== NCU08840 Chromatin remodeling complex subunit in Neurospora crassa [Q7S8X5] ==

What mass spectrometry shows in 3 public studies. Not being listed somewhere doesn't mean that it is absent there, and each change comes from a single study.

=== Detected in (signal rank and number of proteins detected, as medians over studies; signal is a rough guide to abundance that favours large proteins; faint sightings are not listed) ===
conidia	rank 1400 of 3600 (1 study)
mycelium	rank 2200 of 3600 (1 study)
cultured cells	rank 2200 of 3200 (2 studies, 1900 to 2500)